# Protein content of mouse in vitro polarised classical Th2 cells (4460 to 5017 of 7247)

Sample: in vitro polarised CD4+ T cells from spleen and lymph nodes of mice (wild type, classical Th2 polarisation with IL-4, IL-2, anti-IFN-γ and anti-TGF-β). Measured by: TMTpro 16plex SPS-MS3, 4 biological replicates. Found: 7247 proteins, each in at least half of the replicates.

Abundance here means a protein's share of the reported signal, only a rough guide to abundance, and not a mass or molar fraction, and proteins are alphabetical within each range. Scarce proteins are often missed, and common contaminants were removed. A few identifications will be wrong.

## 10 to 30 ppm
Gene name,Description
Aar2,Protein AAR2 homolog
Abcb6,ATP-binding cassette sub-family B member 6
Abcc4,ATP-binding cassette sub-family C member 4
Abhd11,sn-1-specific diacylglycerol lipase ABHD11
Abhd17b,Alpha/beta hydrolase domain-containing protein 17B
Acox1,Peroxisomal acyl-coenzyme A oxidase 1
Acox3,Peroxisomal acyl-coenzyme A oxidase 3
Adam17,Disintegrin and metalloproteinase domain-containing protein 17
Adat1,tRNA-specific adenosine deaminase 1
Adat2,tRNA-specific adenosine deaminase 2
Adcy7,Adenylate cyclase type 7
Afdn,Afadin
Aggf1,Angiogenic factor with G patch and FHA domains 1
Airim,AFG2-interacting ribosome maturation factor
Akap1,"A-kinase anchor protein 1, mitochondrial"
Akirin2,Akirin-2
Akr1e2,"1,5-anhydro-D-fructose reductase"
Alg11,"GDP-Man:Man(3)GlcNAc(2)-PP-Dol alpha-1,2-mannosyltransferase"
Alg3,"Dol-P-Man:Man(5)GlcNAc(2)-PP-Dol alpha-1,3-mannosyltransferase"
Alkbh8,tRNA (carboxymethyluridine(34)-5-O)-methyltransferase ALKBH8
Als2cl,ALS2 C-terminal-like protein
Ambra1,Activating molecule in BECN1-regulated autophagy protein 1
Amfr,E3 ubiquitin-protein ligase AMFR
Ankmy2,Ankyrin repeat and MYND domain-containing protein 2
Ankrd49,Ankyrin repeat domain-containing protein 49
Ankrd54,Ankyrin repeat domain-containing protein 54
Ap3m1,AP-3 complex subunit mu-1
Aplf,Aprataxin and PNK-like factor
Arhgap27,Rho GTPase-activating protein 27
Asxl1,Polycomb group protein ASXL1
Atg13,Autophagy-related protein 13
Atg4b,Cysteine protease ATG4B
Atn1,Atrophin-1
Atp13a3,Polyamine-transporting ATPase 13A3
Atp1b1,Sodium/potassium-transporting ATPase subunit beta-1
Atp5mj,"ATP synthase F(0) complex subunit j, mitochondrial"
Atp6ap2,Renin receptor
Atp6v0d1,V-type proton ATPase subunit d 1
Avl9,Late secretory pathway protein AVL9 homolog
B3galt6,"Beta-1,3-galactosyltransferase 6"
B3GNT2,"N-acetyllactosaminide beta-1,3-N-acetylglucosaminyltransferase 2"
Bcas3,BCAS3 microtubule associated cell migration factor
Bckdha,"2-oxoisovalerate dehydrogenase subunit alpha, mitochondrial"
Bckdhb,"2-oxoisovalerate dehydrogenase subunit beta, mitochondrial"
Bcl10,B-cell lymphoma/leukemia 10
Bet1,BET1 homolog
Bltp1,Bridge-like lipid transfer protein family member 1
Blvrb,Flavin reductase (NADPH)
Brca1,Breast cancer type 1 susceptibility protein homolog
C2cd5,C2 domain-containing protein 5
Cab39l,Calcium-binding protein 39-like
Calcrl,Calcitonin gene-related peptide type 1 receptor
Casp4,Caspase-4
Cbx2,Chromobox protein homolog 2
Cbx8,Chromobox protein homolog 8
Ccdc174,Coiled-coil domain-containing protein 174
Ccdc61,Centrosomal protein CCDC61
Ccdc86,Coiled-coil domain-containing protein 86
Ccna2,Cyclin-A2
Ccnl2,Cyclin-L2
Ccny,Cyclin-Y
Cd27,CD27 antigen
Cd3e,T-cell surface glycoprotein CD3 epsilon chain
Cdan1,Codanin-1
Cdc34,Ubiquitin-conjugating enzyme E2 R1
Cdc37l1,Hsp90 co-chaperone Cdc37-like 1
Cdca5,Sororin
Cdk19,Cyclin-dependent kinase 19
Cdk8,Cyclin-dependent kinase 8
Cep57,Centrosomal protein of 57 kDa
Cep63,Centrosomal protein of 63 kDa
Cept1,Choline/ethanolaminephosphotransferase 1
Chchd4,Mitochondrial intermembrane space import and assembly protein 40
Chchd5,Coiled-coil-helix-coiled-coil-helix domain-containing protein 5
Chd6,Chromodomain-helicase-DNA-binding protein 6
Churc1,Protein Churchill
Cib1,Calcium and integrin-binding protein 1
Cinp,Cyclin-dependent kinase 2-interacting protein
Clcc1,Chloride channel CLIC-like protein 1
Cln5,Bis(monoacylglycero)phosphate synthase CLN5
Clp1,Polyribonucleotide 5'-hydroxyl-kinase Clp1
Clspn,Claspin
Cnnm3,Metal transporter CNNM3
Cnot6,CCR4-NOT transcription complex subunit 6
Cnot8,CCR4-NOT transcription complex subunit 8
Cntrob,Centrobin
Coa6,Cytochrome c oxidase assembly factor 6 homolog
Coa7,Cytochrome c oxidase assembly factor 7
Commd1,COMM domain-containing protein 1
Commd9,COMM domain-containing protein 9
Cops7a,COP9 signalosome complex subunit 7a
Coq5,"2-methoxy-6-polyprenyl-1,4-benzoquinol methylase, mitochondrial"
Coq9,"Ubiquinone biosynthesis protein COQ9, mitochondrial"
Cox7c,"Cytochrome c oxidase subunit 7C, mitochondrial"
Cpap,Centrosomal P4.1-associated protein
Cpped1,Serine/threonine-protein phosphatase CPPED1
Cryl1,Lambda-crystallin homolog
Ctbs,Di-N-acetylchitobiase
Ctu1,Cytoplasmic tRNA 2-thiolation protein 1
Ctu2,Cytoplasmic tRNA 2-thiolation protein 2
Cwc15,Spliceosome-associated protein CWC15 homolog
Cybc1,Cytochrome b-245 chaperone 1
Cyhr1,Cysteine and histidine-rich protein 1
Cyp11a1,"Cholesterol side-chain cleavage enzyme, mitochondrial"
Dbi,Acyl-CoA-binding protein
Dck,Deoxycytidine kinase
Ddx59,Probable ATP-dependent RNA helicase DDX59
Dennd1c,DENN domain-containing protein 1C
Dennd2d,DENN domain-containing protein 2D
Dennd4a,DENN domain containing 4A
Dffa,DNA fragmentation factor subunit alpha
Dhrs13,Dehydrogenase/reductase SDR family member 13
Dlg3,Disks large homolog 3
Dnajc19,Mitochondrial import inner membrane translocase subunit TIM14
Dnajc5,DnaJ homolog subfamily C member 5
Dock9,Dedicator of cytokinesis protein 9
Dot1l,"Histone-lysine N-methyltransferase, H3 lysine-79 specific"
Drap1,Dr1-associated corepressor
Drosha,Ribonuclease 3
Dusp6,Dual specificity protein phosphatase 6
Dym,Dymeclin
Ears2,"Nondiscriminating glutamyl-tRNA synthetase EARS2, mitochondrial"
Edem1,ER degradation-enhancing alpha-mannosidase-like protein 1
Eeig1,Early estrogen-induced gene 1 protein
Efcab3,EF-hand calcium binding domain 3
Eif4a2,Eukaryotic initiation factor 4A-II
Eif4ebp1,Eukaryotic translation initiation factor 4E-binding protein 1
Ell2,RNA polymerase II elongation factor ELL2
Elp5,Elongator complex protein 5
Eogt,EGF domain-specific O-linked N-acetylglucosamine transferase
Epc1,Enhancer of polycomb homolog 1
Ercc5,DNA excision repair protein ERCC-5
Ercc6,DNA excision repair protein ERCC-6
Erh,Enhancer of rudimentary homolog
Erlin1,Erlin-1
Ess2,Splicing factor ESS-2 homolog
Ethe1,"Persulfide dioxygenase ETHE1, mitochondrial"
Exosc5,Exosome complex component RRP46
Ext2,Exostosin-2
Fbh1,F-box DNA helicase 1
Fbxo28,F-box only protein 28
Fbxw8,F-box/WD repeat-containing protein 8
Fcf1,rRNA-processing protein FCF1 homolog
Fcho1,F-BAR domain only protein 1
Fdx1,"Adrenodoxin, mitochondrial"
Fech,"Ferrochelatase, mitochondrial"
Fgd3,"FYVE, RhoGEF and PH domain-containing protein 3"
Fignl1,Fidgetin-like protein 1
Fli1,Friend leukemia integration 1 transcription factor
Fnip1,Folliculin-interacting protein 1
Foxo3,Forkhead box protein O3
Fuca2,Plasma alpha-L-fucosidase
Fyco1,FYVE and coiled-coil domain-containing protein 1
Fyttd1,UAP56-interacting factor
Garre1,Granule associated Rac and RHOG effector 1
Gatb,"Glutamyl-tRNA(Gln) amidotransferase subunit B, mitochondrial"
Gclm,Glutamate--cysteine ligase regulatory subunit
Gde1,Glycerophosphodiester phosphodiesterase 1
Gdpgp1,GDP-D-glucose phosphorylase 1
Gfi1,Zinc finger protein Gfi-1
Gga3,ADP-ribosylation factor-binding protein GGA3
Gins1,DNA replication complex GINS protein PSF1
Gm6710,Predicted gene 14391
Gng2,Guanine nucleotide-binding protein G(I)/G(S)/G(O) subunit gamma-2
Gng5,Guanine nucleotide-binding protein G(I)/G(S)/G(O) subunit gamma-5
Golm1,Golgi membrane protein 1
Gps2,G protein pathway suppressor 2
Grpel2,"GrpE protein homolog 2, mitochondrial"
Gskip,GSK3B-interacting protein
Gtf3c2,General transcription factor 3C polypeptide 2
H2-M3,"Histocompatibility 2, M region locus 3"
Hacd2,Very-long-chain (3R)-3-hydroxyacyl-CoA dehydratase 2
Haus8,HAUS augmin-like complex subunit 8
Hdgfl3,Hepatoma-derived growth factor-related protein 3
Hibadh,"3-hydroxyisobutyrate dehydrogenase, mitochondrial"
Hif1an,Hypoxia-inducible factor 1-alpha inhibitor
Hmces,Abasic site processing protein HMCES
Hmg20a,High mobility group protein 20A
Hmg20b,SWI/SNF-related matrix-associated actin-dependent regulator of chromatin subfamily E member 1-related
Hmgcr,3-hydroxy-3-methylglutaryl-coenzyme A reductase
Hnrnph2,Heterogeneous nuclear ribonucleoprotein H2
Hps3,BLOC-2 complex member HPS3
Hsd17b11,Estradiol 17-beta-dehydrogenase 11
Htra2,"Serine protease HTRA2, mitochondrial"
Iah1,Isoamyl acetate-hydrolyzing esterase 1 homolog
Ier3ip1,Immediate early response 3-interacting protein 1
Ift22,Intraflagellar transport protein 22 homolog
Il12rb2,Interleukin-12 receptor subunit beta-2
Il21r,Interleukin-21 receptor
Il4r,Interleukin-4 receptor subunit alpha
Ing3,Inhibitor of growth protein 3
Inpp5k,Inositol polyphosphate 5-phosphatase K
Ints6l,Integrator complex subunit 6-like
Iqgap3,IQ motif containing GTPase activating protein 3
Irf8,Interferon regulatory factor 8
Irgm2,Immunity-related GTPase family M protein 2
Irs2,Insulin receptor substrate 2
Itga7,Integrin alpha-7
Itm2c,Integral membrane protein 2C
Kat5,Histone acetyltransferase KAT5
Kat6a,Histone acetyltransferase KAT6A
Katnb1,Katanin p80 WD40 repeat-containing subunit B1
Kct2,Keratinocyte-associated transmembrane protein 2
Kifap3,Kinesin-associated protein 3
Klhdc2,Kelch domain-containing protein 2
Klhl11,Kelch-like protein 11
Klhl25,Kelch-like protein 25
Klhl6,Kelch-like protein 6
Kmt2c,Histone-lysine N-methyltransferase 2C
Kras,GTPase KRas
Krit1,Krev interaction trapped protein 1
L3mbtl3,Lethal(3)malignant brain tumor-like protein 3
Laptm5,Lysosomal-associated transmembrane protein 5
Lgals3bp,Galectin-3-binding protein
Lin54,Protein lin-54 homolog
Lmf1,Lipase maturation factor 1
Lpin1,Phosphatidate phosphatase LPIN1
Lsm11,U7 snRNA-associated Sm-like protein LSm11
Lsm7,U6 snRNA-associated Sm-like protein LSm7
Luzp1,Leucine zipper protein 1
Lztfl1,Leucine zipper transcription factor-like protein 1
Mad2l1bp,MAD2L1-binding protein
Mafg,Transcription factor MafG
Man2b2,Epididymis-specific alpha-mannosidase
Map4k2,Mitogen-activated protein kinase kinase kinase kinase 2
Mapk11,Mitogen-activated protein kinase 11
Mapk7,Mitogen-activated protein kinase 7
Mapk8,Mitogen-activated protein kinase 8
Mastl,Serine/threonine-protein kinase greatwall
Mat2b,Methionine adenosyltransferase 2 subunit beta
Max,Protein max
Mcl1,Induced myeloid leukemia cell differentiation protein Mcl-1 homolog
Mcm8,DNA helicase MCM8
Mcrs1,Microspherule protein 1
Med6,Mediator of RNA polymerase II transcription subunit 6
Mettl1,tRNA (guanine-N(7)-)-methyltransferase
Mettl14,N(6)-adenosine-methyltransferase non-catalytic subunit METTL14
Mfn1,Mitofusin-1
Mical3,[F-actin]-monooxygenase MICAL3
Micall1,MICAL-like protein 1
Micu1,"Calcium uptake protein 1, mitochondrial"
Milr1,Allergin-1
Mindy3,Ubiquitin carboxyl-terminal hydrolase MINDY-3
Mis12,Protein MIS12 homolog
Mllt1,Btk-PH-domain binding protein
Mlst8,Target of rapamycin complex subunit LST8
Mmut,"Methylmalonyl-CoA mutase, mitochondrial"
Mpg,DNA-3-methyladenine glycosylase
Mrpl14,Large ribosomal subunit protein uL14m
Mrpl21,Large ribosomal subunit protein bL21m
Mrpl24,Large ribosomal subunit protein uL24m
Mrpl32,Large ribosomal subunit protein bL32m
Mrpl54,Large ribosomal subunit protein mL54
Mrpl57,Large ribosomal subunit protein mL63
Mrps14,Small ribosomal subunit protein uS14m
Mt2,Metallothionein-2
Mtfr1l,Mitochondrial fission regulator 1-like
Mtmr14,"Phosphatidylinositol-3,5-bisphosphate 3-phosphatase MTMR14"
N4bp1,NEDD4-binding protein 1
Nabp1,SOSS complex subunit B2
Nadk,NAD kinase
Nagk,N-acetyl-D-glucosamine kinase
Nagpa,N-acetylglucosamine-1-phosphodiester alpha-N-acetylglucosaminidase
Nars2,Asparaginyl-tRNA synthetase
Nat2,Arylamine N-acetyltransferase 2
Nceh1,Neutral cholesterol ester hydrolase 1
Ncf4,Neutrophil cytosol factor 4
Ncoa6,Nuclear receptor coactivator 6
Ncoa7,Nuclear receptor coactivator 7
Ncs1,Neuronal calcium sensor 1
Ndst1,Bifunctional heparan sulfate N-deacetylase/N-sulfotransferase 1
Ndufa4,Cytochrome c oxidase subunit NDUFA4
Ndufa5,NADH dehydrogenase [ubiquinone] 1 alpha subcomplex subunit 5
Ndufa8,NADH dehydrogenase [ubiquinone] 1 alpha subcomplex subunit 8
Ndufb7,NADH dehydrogenase [ubiquinone] 1 beta subcomplex subunit 7
Ndufc2,NADH dehydrogenase [ubiquinone] 1 subunit C2
Nemp1,Nuclear envelope integral membrane protein 1
Nf2,Merlin
Nfkbia,NF-kappa-B inhibitor alpha
Nhlrc3,NHL repeat-containing protein 3
Nif3l1,NIF3-like protein 1
Nipsnap1,Protein NipSnap homolog 1
Nkiras2,NF-kappa-B inhibitor-interacting Ras-like protein 2
Nktr,NK-tumor recognition protein
Noa1,Nitric oxide-associated protein 1
Nphp3,Nephrocystin-3
Nsmce3,Non-structural maintenance of chromosomes element 3 homolog
Nt5dc2,5'-nucleotidase domain containing 2
Ntmt1,N-terminal Xaa-Pro-Lys N-methyltransferase 1
Nubp2,Cytosolic Fe-S cluster assembly factor NUBP2
Nucks1,Nuclear ubiquitous casein and cyclin-dependent kinase substrate 1
Nufip1,FMR1-interacting protein NUFIP1
Nup42,Nucleoporin NUP42
Nus1,Dehydrodolichyl diphosphate synthase complex subunit Nus1
Ociad1,OCIA domain-containing protein 1
Ofd1,Centriole and centriolar satellite protein OFD1
Orai1,Calcium release-activated calcium channel protein 1
Ormdl2/Ormdl3,ORM1-like protein 2
Osbpl7,Oxysterol-binding protein
Otud5,OTU domain-containing protein 5
Paat,ATPase PAAT
Pag1,Phosphoprotein associated with glycosphingolipid-enriched microdomains 1
Pan2,PAN2-PAN3 deadenylation complex catalytic subunit Pan2
Pan3,PAN2-PAN3 deadenylation complex subunit Pan3
Patj,InaD-like protein
Pbxip1,Pre-B-cell leukemia transcription factor-interacting protein 1
Pcyox1,Prenylcysteine oxidase 1
Pcyox1l,Prenylcysteine oxidase 1-like
Pdcd1,Programmed cell death protein 1
Pdcd2,Programmed cell death protein 2
Pde4dip,Myomegalin
Pdlim7,PDZ and LIM domain protein 7
Peak1,Inactive tyrosine-protein kinase PEAK1
Pecam1,Platelet endothelial cell adhesion molecule
Per1,Period circadian protein homolog 1
Pgghg,Protein-glucosylgalactosylhydroxylysine glucosidase
Pgm2l1,"Glucose 1,6-bisphosphate synthase"
Pgs1,"CDP-diacylglycerol--glycerol-3-phosphate 3-phosphatidyltransferase, mitochondrial"
Phactr4,Phosphatase and actin regulator 4
Phf20l1,PHD finger protein 20-like protein 1
Phykpl,5-phosphohydroxy-L-lysine phospho-lyase
Pi4k2a,Phosphatidylinositol 4-kinase type 2-alpha
Pias1,E3 SUMO-protein ligase PIAS1
Pias2,E3 SUMO-protein ligase PIAS2
Pibf1,Progesterone immunomodulatory binding factor 1
Pigb,"GPI alpha-1,2-mannosyltransferase 3"
Pigu,GPI-anchor transamidase component PIGU
Pim2,Serine/threonine-protein kinase pim-2
Pithd1,PITH domain-containing protein 1
Pkp2,Plakophilin-2
Pla2g12a,Group XIIA secretory phospholipase A2
Plagl2,PLAGL2
Plcb2,"1-phosphatidylinositol 4,5-bisphosphate phosphodiesterase beta-2"
Plekhf2,Pleckstrin homology domain-containing family F member 2
Plscr1,Phospholipid scramblase 1
Pms2,Mismatch repair endonuclease PMS2
Pnpo,Pyridoxine-5'-phosphate oxidase
Poglut2,Protein O-glucosyltransferase 2
Polr3f,DNA-directed RNA polymerase III subunit RPC6
Polrmt,"DNA-directed RNA polymerase, mitochondrial"
Pom121,Nuclear envelope pore membrane protein POM 121
Pomp,Proteasome maturation protein
Pon2,Serum paraoxonase/arylesterase 2
Ppm1f,Protein phosphatase 1F
Ppox,Protoporphyrinogen oxidase
Ppp1r11,E3 ubiquitin-protein ligase PPP1R11
Ppp2cb,Serine/threonine-protein phosphatase 2A catalytic subunit beta isoform
Ppp3cc,Serine/threonine-protein phosphatase 2B catalytic subunit gamma isoform
Prcp,Lysosomal Pro-X carboxypeptidase
Prkd2,Serine/threonine-protein kinase D2
Prkrip1,PRKR-interacting protein 1
Prmt9,Protein arginine N-methyltransferase 9
Proser1,Proline and serine-rich protein 1
Prr11,Proline-rich protein 11
Prr12,Proline-rich protein 12
Psmg4,Proteasome assembly chaperone 4
Pstk,L-seryl-tRNA(Sec) kinase
Ptgr1,Prostaglandin reductase 1
Ptpn22,Tyrosine-protein phosphatase non-receptor type 22
Ptprcap,Protein tyrosine phosphatase receptor type C-associated protein
Ptprs,Receptor-type tyrosine-protein phosphatase S
Pts,6-pyruvoyl tetrahydrobiopterin synthase
Pura,Transcriptional activator protein Pur-alpha
Pyhin1,Pyrin and HIN domain-containing protein 1
Q8BGC1,UPF0489 protein C5orf22 homolog
Q922M7,Ashwin
Q9CQ90,Uncharacterized protein C9orf85 homolog
Q9CWU4,UPF0690 protein C1orf52 homolog
Q9CYI0,Protein Njmu-R1
Q9D2X8,Uncharacterized protein C8orf76 homolog
R3hcc1,R3H and coiled-coil domain-containing protein 1
R3hdm2,R3H domain-containing protein 2
Rab22a,Ras-related protein Rab-22A
Rab8a,Ras-related protein Rab-8A
Rabif,Guanine nucleotide exchange factor MSS4
Rac2,Ras-related C3 botulinum toxin substrate 2
Rad51,DNA repair protein RAD51 homolog 1
Ramacl,RNA guanine-7 methyltransferase activating subunit like
Rangrf,Ran guanine nucleotide release factor
Rap2c/Rap2a,Ras-related protein Rap-2c
Raph1,Ras association (RalGDS/AF-6) and pleckstrin homology domains 1
Rasa3,Ras GTPase-activating protein 3
Rbms1/Rbms3,"RNA-binding motif, single-stranded-interacting protein 1"
Rcbtb2,RCC1 and BTB domain-containing protein 2
Rdh13,Retinol dehydrogenase 13
Rere,Arginine-glutamic acid dipeptide repeats protein
Rex1bd,Required for excision 1-B domain-containing protein
Rexo1,RNA exonuclease 1 homolog
Rfk,Riboflavin kinase
Rfx1,MHC class II regulatory factor RFX1
Rin3,Ras and Rab interactor 3
Rinl,Ras and Rab interactor-like protein
Rlf,Rearranged L-myc fusion sequence
Rnf126,E3 ubiquitin-protein ligase RNF126
Rnf146,E3 ubiquitin-protein ligase RNF146
Rnf19b,E3 ubiquitin-protein ligase RNF19B
Rnf25,E3 ubiquitin-protein ligase RNF25
Rpf1,Ribosome production factor 1
Rprd1a,Regulation of nuclear pre-mRNA domain-containing protein 1A
Rps19bp1,Active regulator of SIRT1
Rps6ka5,Ribosomal protein S6 kinase alpha-5
Rps6kb1,Ribosomal protein S6 kinase beta-1
Rreb1,Ras-responsive element-binding protein 1
Rrn3,RNA polymerase I-specific transcription initiation factor RRN3
Rrp36,Ribosomal RNA processing protein 36 homolog
Rsl24d1,Probable ribosome biogenesis protein RLP24
Rsrc1,Serine/Arginine-related protein 53
Rtf2,Replication termination factor 2
Rtn3,Reticulon-3
Rwdd4,RWD domain-containing protein 4
Sall2,Sal-like protein 2
Sap30,Histone deacetylase complex subunit SAP30
Sap30bp,SAP30-binding protein
Scap,Sterol regulatory element-binding protein cleavage-activating protein
Scd2,Stearoyl-CoA desaturase 2
Scfd2,Sec1 family domain-containing protein 2
Scin,Scinderin
Sco1,"Protein SCO1 homolog, mitochondrial"
Sdf2,Stromal cell-derived factor 2
Sdhaf2,"Succinate dehydrogenase assembly factor 2, mitochondrial"
Selenos,Selenoprotein S
Selenot,Thioredoxin reductase-like selenoprotein T
Sema7a,Semaphorin-7A
Senp6,Sentrin-specific protease 6
Serpinf1,Pigment epithelium-derived factor
Setd6,N-lysine methyltransferase SETD6
Shoc2,Leucine-rich repeat protein SHOC-2
Sidt2,SID1 transmembrane family member 2
Sipa1l3,Signal-induced proliferation-associated 1-like protein 3
Skil,Ski-like protein
Slain2,SLAIN motif-containing protein 2
Slc12a7,Solute carrier family 12 member 7
Slc25a20,Mitochondrial carnitine/acylcarnitine carrier protein
Slc25a51,Mitochondrial nicotinamide adenine dinucleotide transporter SLC25A51
Slc26a2,Sulfate transporter
Slc38a2,Sodium-coupled neutral amino acid symporter 2
Slc44a2,Choline transporter-like protein 2
Slc9a6,Sodium/hydrogen exchanger 6
Slf2,SMC5-SMC6 complex localization factor protein 2
Slirp,"SRA stem-loop-interacting RNA-binding protein, mitochondrial"
Smad4,Mothers against decapentaplegic homolog 4
Smap1,Stromal membrane-associated protein 1
Smcr8,Guanine nucleotide exchange protein SMCR8
Smpd1,Sphingomyelin phosphodiesterase
Sncb,Beta-synuclein
Snrnp40,U5 small nuclear ribonucleoprotein 40 kDa protein
Snrpe,Small nuclear ribonucleoprotein E
Snrpg,Small nuclear ribonucleoprotein G
Snx25,Sorting nexin-25
Snx4,Sorting nexin-4
Sp3,Transcription factor Sp3
Spag5,Sperm-associated antigen 5
Spc24,Kinetochore protein Spc24
Specc1l,Cytospin-A
Spout1,28S rRNA (uridine-N(3))-methyltransferase
Srf,Serum response factor
Srgap3,SLIT-ROBO Rho GTPase-activating protein 3
Srgn,Serglycin
Srpk2,SRSF protein kinase 2
St3gal1,"CMP-N-acetylneuraminate-beta-galactosamide-alpha-2,3-sialyltransferase 1"
Stard5,StAR-related lipid transfer protein 5
Stx12,Syntaxin-12
Stx4,Syntaxin-4
Sugp2,SURP and G-patch domain-containing protein 2
Sumf2,Inactive C-alpha-formylglycine-generating enzyme 2
Suox,"Sulfite oxidase, mitochondrial"
Surf2,Surfeit locus protein 2
Tab1,TGF-beta-activated kinase 1 and MAP3K7-binding protein 1
Taco1,Translational activator of cytochrome c oxidase 1
Taf11,Transcription initiation factor TFIID subunit 11
Talpid3,Protein TALPID3
Tbc1d14,TBC1 domain family member 14
Tbc1d25,TBC1 domain family member 25
Tbc1d2b,TBC1 domain family member 2B
Tbc1d5,TBC1 domain family member 5
Tbrg1,Transforming growth factor beta regulator 1
Tcf7,Transcription factor 7
Tecpr1,Tectonin beta-propeller repeat-containing protein 1
Telo2,Telomere length regulation protein TEL2 homolog
Tesl1,Testin
Tet3,Methylcytosine dioxygenase TET3
Tfcp2,Alpha-globin transcription factor CP2
Tg,Thyroglobulin
Tgfb1,Transforming growth factor beta-1 proprotein
Them6,Protein THEM6
Thtpa,Thiamine-triphosphatase
Tigar,"Fructose-2,6-bisphosphatase TIGAR"
Tigit,T-cell immunoreceptor with Ig and ITIM domains
Timm29,Mitochondrial import inner membrane translocase subunit Tim29
Timmdc1,"Complex I assembly factor TIMMDC1, mitochondrial"
Timp2,Metalloproteinase inhibitor 2
Tm7sf3,Transmembrane 7 superfamily member 3
Tm9sf1,Transmembrane 9 superfamily member 1
Tma16,Translation machinery-associated protein 16
Tmco1,Calcium load-activated calcium channel
Tmem201,Transmembrane protein 201
Tmem209,Transmembrane protein 209
Tmem259,Membralin
Tmem33,Transmembrane protein 33
Tmppe,Transmembrane protein with metallophosphoesterase domain
Tnik,Traf2 and NCK-interacting protein kinase
Tnrc6c,Trinucleotide repeat-containing gene 6C protein
Tor1aip2,Torsin-1A-interacting protein 2
Tor2a,Torsin-2A
Tpm2,Tropomyosin beta chain
Traf7,E3 ubiquitin-protein ligase TRAF7
Trex1,Three-prime repair exonuclease 1
Triap1,TP53-regulated inhibitor of apoptosis 1
Trim21,E3 ubiquitin-protein ligase TRIM21
Trit1,tRNA dimethylallyltransferase
Trmt10a,tRNA methyltransferase 10 homolog A
Trub1,Pseudouridylate synthase TRUB1
Tsen54,tRNA-splicing endonuclease subunit Sen54
Tti1,TELO2-interacting protein 1 homolog
Tti2,TELO2-interacting protein 2
Tubgcp6,Gamma-tubulin complex component 6
Txndc9,Thioredoxin domain-containing protein 9
Txnl4b,Thioredoxin-like protein 4B
Tyw5,tRNA wybutosine-synthesizing protein 5
Ube2f,NEDD8-conjugating enzyme UBE2F
Ube2h,Ubiquitin-conjugating enzyme E2 H
Ube2r2,Ubiquitin-conjugating enzyme E2 R2
Ubr3,E3 ubiquitin-protein ligase UBR3
Uhrf2,E3 ubiquitin-protein ligase UHRF2
Uimc1,BRCA1-A complex subunit RAP80
Unkl,Putative E3 ubiquitin-protein ligase UNKL
Uqcrq,Cytochrome b-c1 complex subunit 8
Urm1,Ubiquitin-related modifier 1
Usp1,Ubiquitin carboxyl-terminal hydrolase 1
Usp37,Ubiquitin carboxyl-terminal hydrolase 37
Utp3,Something about silencing protein 10
Vav3,Guanine nucleotide exchange factor VAV3
Vezf1,Vascular endothelial zinc finger 1
Vhl,von Hippel-Lindau disease tumor suppressor
Vnn1,Pantetheinase
Vps53,Vacuolar protein sorting-associated protein 53 homolog
Vps8,Vacuolar protein sorting-associated protein 8 homolog
Vrk2,Serine/threonine-protein kinase VRK2
Vti1a,Vesicle transport through interaction with t-SNAREs homolog 1A
Wars2,"Tryptophan--tRNA ligase, mitochondrial"
Wdr24,GATOR2 complex protein WDR24
Xpc,DNA repair protein complementing XP-C cells homolog
Yrdc,Threonylcarbamoyl-AMP synthase
Zbtb7b,Zinc finger and BTB domain-containing protein 7B
Zdhhc20,Palmitoyltransferase ZDHHC20
Zdhhc5,Palmitoyltransferase ZDHHC5
Zfp384,Zinc finger protein 384
Zfp646,Zinc finger protein 646
Zfp869,Zinc finger protein 869
Zfp871,Zinc finger protein 871
Zfyve19,Abscission/NoCut checkpoint regulator
Zfyve26,Zinc finger FYVE domain-containing protein 26
Zkscan3,Zinc finger protein with KRAB and SCAN domains 3
Zmiz1,Zinc finger MIZ domain-containing protein 1
Znf146,Zinc finger protein OZF
Znf511,Zinc finger protein 511
Znf655,Zinc finger protein 655
Znf687,Zinc finger protein 687